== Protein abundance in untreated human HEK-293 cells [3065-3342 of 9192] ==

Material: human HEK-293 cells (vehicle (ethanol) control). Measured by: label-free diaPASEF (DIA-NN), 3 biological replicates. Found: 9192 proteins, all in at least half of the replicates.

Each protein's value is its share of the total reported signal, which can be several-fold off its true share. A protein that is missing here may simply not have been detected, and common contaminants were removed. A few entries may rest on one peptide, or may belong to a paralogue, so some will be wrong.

Rank	Gene name	Description	Abundance (ppm)
3065	CCNA2	Cyclin-A2	62
3066	ANAPC10	Anaphase-promoting complex subunit 10	62
3067	PARD3	Partitioning defective 3 homolog	62
3068	MAVS	Mitochondrial antiviral-signaling protein	62
3069	JUND	Transcription factor JunD	62
3070	HTRA2	Serine protease HTRA2, mitochondrial	62
3071	PIAS2	E3 SUMO-protein ligase PIAS2	62
3072	CD276	CD276 antigen	62
3073	SMIM20	Small integral membrane protein 20	62
3074	HLCS	Biotin--protein ligase	62
3075	ARHGAP35	Rho GTPase-activating protein 35	62
3076	WDR41	WD repeat-containing protein 41	62
3077	MCU	Calcium uniporter protein, mitochondrial	62
3078	CDH2	Cadherin-2	62
3079	COMMD9	COMM domain-containing protein 9	62
3080	CHRAC1	Chromatin accessibility complex protein 1	62
3081	NLN	Neurolysin, mitochondrial	62
3082	TSR2	Pre-rRNA-processing protein TSR2 homolog	62
3083	POMP	Proteasome maturation protein	62
3084	MTA3	Metastasis-associated protein MTA3	62
3085	DDX31	ATP-dependent DNA helicase DDX31	62
3086	ACSL4	Long-chain-fatty-acid--CoA ligase 4	62
3087	CHD1	Chromodomain-helicase-DNA-binding protein 1	62
3088	CD44	CD44 antigen	62
3089	WAPL	Wings apart-like protein homolog	62
3090	KHDRBS3	KH domain-containing, RNA-binding, signal transduction-associated protein 3	62
3091	ARMC10	Armadillo repeat-containing protein 10	62
3092	ISOC2	Isochorismatase domain-containing protein 2	62
3093	THEM6	Protein THEM6	62
3094	NECAP2	Adaptin ear-binding coat-associated protein 2	62
3095	CIAO2B	Cytosolic iron-sulfur assembly component 2B	62
3096	NFXL1	NF-X1-type zinc finger protein NFXL1	62
3097	TMEM181	Transmembrane protein 181	62
3098	CERT1	Ceramide transfer protein	62
3099	SMAD5	Mothers against decapentaplegic homolog 5	61
3100	UBR5	E3 ubiquitin-protein ligase UBR5	61
3101	ZNHIT2	Zinc finger HIT domain-containing protein 2	61
3102	NUDT11	Diphosphoinositol polyphosphate phosphohydrolase 3-beta	61
3103	OSTF1	Osteoclast-stimulating factor 1	61
3104	BOD1	Biorientation of chromosomes in cell division protein 1	61
3105	CCS	Copper chaperone for superoxide dismutase	61
3106	USP16	Ubiquitin carboxyl-terminal hydrolase 16	61
3107	DHX37	Probable ATP-dependent RNA helicase DHX37	61
3108	HAX1	HCLS1-associated protein X-1	61
3109	MAIP1	m-AAA protease-interacting protein 1, mitochondrial	61
3110	THUMPD3	tRNA (guanine(6)-N(2))-methyltransferase THUMP3	61
3111	APIP	Methylthioribulose-1-phosphate dehydratase	61
3112	BPTF	Nucleosome-remodeling factor subunit BPTF	61
3113	VPS13A	Intermembrane lipid transfer protein VPS13A	61
3114	SFSWAP	Splicing factor, suppressor of white-apricot homolog	61
3115	CTR9	RNA polymerase-associated protein CTR9 homolog	61
3116	M6PR	Cation-dependent mannose-6-phosphate receptor	61
3117	HGH1	Protein HGH1 homolog	61
3118	DHX29	ATP-dependent RNA helicase DHX29	61
3119	VAMP7	Vesicle-associated membrane protein 7	61
3120	PRKG1	cGMP-dependent protein kinase 1	61
3121	EMC4	ER membrane protein complex subunit 4	61
3122	COX7C	Cytochrome c oxidase subunit 7C, mitochondrial	61
3123	PTPRF	Receptor-type tyrosine-protein phosphatase F	61
3124	PITHD1	PITH domain-containing protein 1	61
3125	MARVELD1	MARVEL domain-containing protein 1	61
3126	DNAJA3	DnaJ homolog subfamily A member 3, mitochondrial	61
3127	METTL1	tRNA (guanine-N(7)-)-methyltransferase	61
3128	JAGN1	Protein jagunal homolog 1	60
3129	RAB8B	Ras-related protein Rab-8B	60
3130	ZFYVE1	Zinc finger FYVE domain-containing protein 1	60
3131	SNF8	Vacuolar-sorting protein SNF8	60
3132	DYNC2H1	Cytoplasmic dynein 2 heavy chain 1	60
3133	GCFC2	Intron Large complex component GCFC2	60
3134	POLE3	DNA polymerase epsilon subunit 3	60
3135	DDX59	Probable ATP-dependent RNA helicase DDX59	60
3136	MLH1	DNA mismatch repair protein Mlh1	60
3137	VPS35L	VPS35 endosomal protein-sorting factor-like	60
3138	RMDN1	Regulator of microtubule dynamics protein 1	60
3139	MRPL13	Large ribosomal subunit protein uL13m	60
3140	PPP1R9B	Neurabin-2	60
3141	SETD3	Actin-histidine N-methyltransferase	60
3142	ACTR10	Actin-related protein 10	60
3143	EIF4ENIF1	Eukaryotic translation initiation factor 4E transporter	60
3144	DPM3	Dolichol-phosphate mannosyltransferase subunit 3	60
3145	WDR11	WD repeat-containing protein 11	60
3146	NDUFB7	NADH dehydrogenase [ubiquinone] 1 beta subcomplex subunit 7	60
3147	ARL6IP5	PRA1 family protein 3	60
3148	LMO7	LIM domain only protein 7	60
3149	ZIC2	Zinc finger protein ZIC 2	60
3150	USP17L15	Ubiquitin carboxyl-terminal hydrolase 17-like protein 15	60
3151	DIP2B	Disco-interacting protein 2 homolog B	60
3152	WIZ	Protein Wiz	60
3153	SPCS1	Signal peptidase complex subunit 1	60
3154	UBXN4	UBX domain-containing protein 4	60
3155	SS18	Protein SSXT	60
3156	SELENOF	Selenoprotein F	60
3157	STXBP3	Syntaxin-binding protein 3	60
3158	MMGT1	ER membrane protein complex subunit 5	60
3159	HPF1	Histone PARylation factor 1	60
3160	PODXL	Podocalyxin	60
3161	INTS14	Integrator complex subunit 14	60
3162	CDK16	Cyclin-dependent kinase 16	60
3163	AAR2	Protein AAR2 homolog	60
3164	YES1	Tyrosine-protein kinase Yes	60
3165	CORO1A	Coronin-1A	60
3166	HSP90AA4P	Putative heat shock protein HSP 90-alpha A4	60
3167	NFYB	Nuclear transcription factor Y subunit beta	60
3168	URB1	Nucleolar pre-ribosomal-associated protein 1	60
3169	BOLA1	BolA-like protein 1	59
3170	AGPAT4	1-acyl-sn-glycerol-3-phosphate acyltransferase delta	59
3171	GALNT2	Polypeptide N-acetylgalactosaminyltransferase 2	59
3172	GMDS	GDP-mannose 4,6 dehydratase	59
3173	POP1	Ribonucleases P/MRP protein subunit POP1	59
3174	SPTBN2	Spectrin beta chain, non-erythrocytic 2	59
3175	LIN28B	Protein lin-28 homolog B	59
3176	SELENBP1	Methanethiol oxidase	59
3177	CHCHD2	Coiled-coil-helix-coiled-coil-helix domain-containing protein 2	59
3178	DHRS7	Dehydrogenase/reductase SDR family member 7	59
3179	ORC2	Origin recognition complex subunit 2	59
3180	ARFIP1	Arfaptin-1	59
3181	EIF4EBP1	Eukaryotic translation initiation factor 4E-binding protein 1	59
3182	MSI1	RNA-binding protein Musashi homolog 1	59
3183	YY2	Transcription factor YY2	59
3184	YLPM1	YLP motif-containing protein 1	59
3185	TTF2	Transcription termination factor 2	59
3186	STIM1	Stromal interaction molecule 1	59
3187	GNPAT	Dihydroxyacetone phosphate acyltransferase	59
3188	ASRGL1	Isoaspartyl peptidase/L-asparaginase	59
3189	ERG28	Ergosterol biosynthetic protein 28 homolog	59
3190	NUFIP2	FMR1-interacting protein NUFIP2	59
3191	ESYT2	Extended synaptotagmin-2	59
3192	DHPS	Deoxyhypusine synthase	59
3193	MLST8	Target of rapamycin complex subunit LST8	59
3194	ANAPC15	Anaphase-promoting complex subunit 15	59
3195	LGALS3BP	Galectin-3-binding protein	59
3196	NSUN5	28S rRNA (cytosine-C(5))-methyltransferase	59
3197	COQ6	Ubiquinone biosynthesis monooxygenase COQ6, mitochondrial	59
3198	NECAP1	Adaptin ear-binding coat-associated protein 1	59
3199	GPX8	Probable glutathione peroxidase 8	59
3200	RSRC2	Arginine/serine-rich coiled-coil protein 2	59
3201	HERC4	Probable E3 ubiquitin-protein ligase HERC4	59
3202	GSK3B	Glycogen synthase kinase-3 beta	59
3203	EFL1	Elongation factor-like GTPase 1	59
3204	NIPBL	Nipped-B-like protein	59
3205	BCL2L13	Bcl-2-like protein 13	59
3206	CRIPT	Cysteine-rich PDZ-binding protein	59
3207	GAA	Lysosomal alpha-glucosidase	59
3208	ORC5	Origin recognition complex subunit 5	59
3209	TRIM24	Transcription intermediary factor 1-alpha	59
3210	NIPSNAP3A	Protein NipSnap homolog 3A	59
3211	NUB1	NEDD8 ultimate buster 1	59
3212	TFB2M	Dimethyladenosine transferase 2, mitochondrial	58
3213	IVNS1ABP	Influenza virus NS1A-binding protein	58
3214	L3HYPDH	Trans-3-hydroxy-L-proline dehydratase	58
3215	PCCB	Propionyl-CoA carboxylase beta chain, mitochondrial	58
3216	MAP3K4	Mitogen-activated protein kinase kinase kinase 4	58
3217	NME4	Nucleoside diphosphate kinase, mitochondrial	58
3218	NUMB	Protein numb homolog	58
3219	LZTFL1	Leucine zipper transcription factor-like protein 1	58
3220	DCTN4	Dynactin subunit 4	58
3221	DNAJC17	DnaJ homolog subfamily C member 17	58
3222	ETNK1	Ethanolamine kinase 1	58
3223	MICALL1	MICAL-like protein 1	58
3224	ARID3B	AT-rich interactive domain-containing protein 3B	58
3225	TMA16	Translation machinery-associated protein 16	58
3226	AMFR	E3 ubiquitin-protein ligase AMFR	58
3227	UQCC1	Ubiquinol-cytochrome c reductase complex assembly factor 1	58
3228	PALM2AKAP2	PALM2-AKAP2 fusion protein	58
3229	GOLGA3	Golgin subfamily A member 3	58
3230	ALAD	Delta-aminolevulinic acid dehydratase	58
3231	MAN2A1	Alpha-mannosidase 2	58
3232	TRAPPC1	Trafficking protein particle complex subunit 1	58
3233	ZNF346	Zinc finger protein 346	58
3234	NUBPL	Iron-sulfur cluster transfer protein NUBPL	58
3235	BAG3	BAG family molecular chaperone regulator 3	58
3236	PARN	Poly(A)-specific ribonuclease PARN	58
3237	MXRA7	Matrix-remodeling-associated protein 7	58
3238	MRPS18A	Large ribosomal subunit protein mL66	58
3239	MEMO1	Protein MEMO1	58
3240	CPD	Carboxypeptidase D	58
3241	PPP2R5E	Serine/threonine-protein phosphatase 2A 56 kDa regulatory subunit epsilon isoform	58
3242	PIP4K2C	Phosphatidylinositol 5-phosphate 4-kinase type-2 gamma	58
3243	PPWD1	Peptidylprolyl isomerase domain and WD repeat-containing protein 1	58
3244	POLR3F	DNA-directed RNA polymerase III subunit RPC6	58
3245	BABAM1	BRISC and BRCA1-A complex member 1	58
3246	IFT140	Intraflagellar transport protein 140 homolog	58
3247	MAP4K4	Mitogen-activated protein kinase kinase kinase kinase 4	58
3248	CDC40	Pre-mRNA-processing factor 17	58
3249	PDS5B	Sister chromatid cohesion protein PDS5 homolog B	58
3250	METTL3	N(6)-adenosine-methyltransferase catalytic subunit METTL3	58
3251	CASP7	Caspase-7	58
3252	SLC25A40	Mitochondrial glutathione transporter SLC25A40	58
3253	ATP2B4	Plasma membrane calcium-transporting ATPase 4	58
3254	PTER	N-acetyltaurine hydrolase	58
3255	PRKCE	Protein kinase C epsilon type	58
3256	ANAPC13	Anaphase-promoting complex subunit 13	58
3257	RIMOC1	RAB7A-interacting MON1-CCZ1 complex subunit 1	58
3258	THYN1	Thymocyte nuclear protein 1	57
3259	GTSE1	G2 and S phase-expressed protein 1	57
3260	HMGCL	Hydroxymethylglutaryl-CoA lyase, mitochondrial	57
3261	ASPH	Aspartyl/asparaginyl beta-hydroxylase	57
3262	AKT2	RAC-beta serine/threonine-protein kinase	57
3263	SPART	Spartin	57
3264	SCO2	Protein SCO2 homolog, mitochondrial	57
3265	PREPL	Prolyl endopeptidase-like	57
3266	GID8	Glucose-induced degradation protein 8 homolog	57
3267	MCAT	Malonyl-CoA-acyl carrier protein transacylase, mitochondrial	57
3268	VPS33B	Vacuolar protein sorting-associated protein 33B	57
3269	LLGL1	Lethal(2) giant larvae protein homolog 1	57
3270	TRMT2A	tRNA (uracil-5-)-methyltransferase homolog A	57
3271	RIC8A	Chaperone Ric-8A	57
3272	TTC27	Tetratricopeptide repeat protein 27	57
3273	ENPP1	Ectonucleotide pyrophosphatase/phosphodiesterase family member 1	57
3274	LTN1	E3 ubiquitin-protein ligase listerin	57
3275	PDLIM3	PDZ and LIM domain protein 3	57
3276	SPECC1L	Cytospin-A	57
3277	PEX5	Peroxisomal targeting signal 1 receptor	57
3278	HSPA13	Heat shock 70 kDa protein 13	57
3279	ALG5	Dolichyl-phosphate beta-glucosyltransferase	57
3280	SHTN1	Shootin-1	57
3281	MLLT1	Protein ENL	57
3282	BAG5	BAG family molecular chaperone regulator 5	57
3283	AIDA	Axin interactor, dorsalization-associated protein	57
3284	FASTKD2	FAST kinase domain-containing protein 2, mitochondrial	57
3285	LIMK2	LIM domain kinase 2	57
3286	F8A1	40-kDa huntingtin-associated protein	57
3287	ZNF787	Zinc finger protein 787	57
3288	EHD4	EH domain-containing protein 4	57
3289	WIPI2	WD repeat domain phosphoinositide-interacting protein 2	57
3290	VKORC1L1	Vitamin K epoxide reductase complex subunit 1-like protein 1	56
3291	DCAKD	Dephospho-CoA kinase domain-containing protein	56
3292	RPP25L	Ribonuclease P protein subunit p25-like protein	56
3293	GTF2B	Transcription initiation factor IIB	56
3294	TSC2	Tuberin	56
3295	UXT	Protein UXT	56
3296	TEX30	Testis-expressed protein 30	56
3297	UBE2A	Ubiquitin-conjugating enzyme E2 A	56
3298	RANGRF	Ran guanine nucleotide release factor	56
3299	TLK2	Serine/threonine-protein kinase tousled-like 2	56
3300	GRPEL2	GrpE protein homolog 2, mitochondrial	56
3301	MIX23	Protein MIX23	56
3302	FBXO7	F-box only protein 7	56
3303	SLC41A3	Solute carrier family 41 member 3	56
3304	PHC2	Polyhomeotic-like protein 2	56
3305	ALCAM	CD166 antigen	56
3306	DNTTIP2	Deoxynucleotidyltransferase terminal-interacting protein 2	56
3307	RAB13	Ras-related protein Rab-13	56
3308	PIGK	GPI-anchor transamidase	56
3309	NPC2	NPC intracellular cholesterol transporter 2	56
3310	LSM1	U6 snRNA-associated Sm-like protein LSm1	56
3311	VAV2	Guanine nucleotide exchange factor VAV2	56
3312	UBE4A	Ubiquitin conjugation factor E4 A	56
3313	ACAD11	Acyl-CoA dehydrogenase family member 11	56
3314	SPDL1	Protein Spindly	56
3315	SELENOS	Selenoprotein S	56
3316	INPP1	Inositol polyphosphate 1-phosphatase	56
3317	PLD3	5'-3' exonuclease PLD3	56
3318	RPF1	Ribosome production factor 1	56
3319	COQ5	2-methoxy-6-polyprenyl-1,4-benzoquinol methylase, mitochondrial	56
3320	ERGIC2	Endoplasmic reticulum-Golgi intermediate compartment protein 2	56
3321	CASP2	Caspase-2	56
3322	KATNA1	Katanin p60 ATPase-containing subunit A1	56
3323	GOLGB1	Golgin subfamily B member 1	56
3324	PLP2	Proteolipid protein 2	56
3325	NOL6	Nucleolar protein 6	56
3326	MTARC2	Mitochondrial amidoxime reducing component 2	56
3327	NFS1	Cysteine desulfurase	56
3328	PHF14	PHD finger protein 14	56
3329	RBM5	RNA-binding protein 5	56
3330	CCNK	Cyclin-K	55
3331	ZFPL1	Zinc finger protein-like 1	55
3332	PI4KB	Phosphatidylinositol 4-kinase beta	55
3333	EIPR1	EARP and GARP complex-interacting protein 1	55
3334	XPO6	Exportin-6	55
3335	ZCCHC3	Zinc finger CCHC domain-containing protein 3	55
3336	MYO1C	Unconventional myosin-Ic	55
3337	DPH2	2-(3-amino-3-carboxypropyl)histidine synthase subunit 2	55
3338	EXOC8	Exocyst complex component 8	55
3339	WASH6P	WAS protein family homolog 6	55
3340	GIT2	ARF GTPase-activating protein GIT2	55
3341	GGPS1	Geranylgeranyl pyrophosphate synthase	55
3342	MED8	Mediator of RNA polymerase II transcription subunit 8	55